**RH50 (DEAD-box ATP-dependent RNA helicase 50) in Arabidopsis thaliana**

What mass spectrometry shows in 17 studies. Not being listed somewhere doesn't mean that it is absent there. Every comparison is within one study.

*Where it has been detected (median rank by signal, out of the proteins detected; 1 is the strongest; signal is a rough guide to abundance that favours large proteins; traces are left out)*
seedling: #2200 of 4900 (9 studies, middle half 1900 to 2300)
whole plant: #3100 of 7700 (2 studies, 2500 to 3800)
shoot: #2200 of 3700 (1 study)

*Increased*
clpc1 mutant vs wild type — seedlings of Arabidopsis thaliana Col-0 — 17× (n=3)
gun1-101 clpc1 double mutant (20 days) vs wild type (11 days) — seedlings of Arabidopsis thaliana Col-0 — 10× (n=3)
72 h white light vs 0 h (etiolated) — whole seedlings of Arabidopsis thaliana Col-0 grown 3 days in the dark — 1.8× (n=3)
lon1-1 mutant vs wild type Col-0 — 8-day-old dark-grown seedlings of Arabidopsis thaliana — 1.6× (n=3)
proUBQ10::sfGFP-MfnG (OMY-producing) vs wild type — shoots of 14-day-old Arabidopsis thaliana seedlings grown on MS Gelzan plates — 1.7× (n=3)

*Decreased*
Cvi-0 vs Col-0, imbibed seeds, monosomal fraction — seeds of Arabidopsis thaliana accession Cvi-0 vs seeds of Arabidopsis thaliana accession Col-0 — 5.8× (n=3)
carbon starvation vs control with carbon — Arabidopsis thaliana Col-0 plants — 2.8× (n=4)
nitrogen starvation vs control with nitrogen — Arabidopsis thaliana Col-0 plants — 8.8× (n=4)
carbon starvation vs control with carbon, in atg5 knockout — Arabidopsis thaliana plants — 4.1× (n=4)
nitrogen starvation vs control with nitrogen, in atg5 knockout — Arabidopsis thaliana plants — 9.9× (n=4); this study has 4 more such comparisons

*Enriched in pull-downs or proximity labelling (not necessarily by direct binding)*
UV crosslinked vs non-crosslinked oligo(dT) capture — oligo(dT) RNA interactome capture pull-downs from leaves of mature Arabidopsis thaliana Col-0 plants — 3.6× (n=4)
Tic22-TurboID vs no TurboID, Col-0, high light — streptavidin pull-downs of biotinylated proteins from leaves of Arabidopsis thaliana plants — 4× (n=3)
GFP-AGO1 pull-down vs Col-0 (no GFP) control pull-down, both after 1 h at 37°C — anti-GFP pull-downs from Arabidopsis thaliana seedlings — 8× (n=4)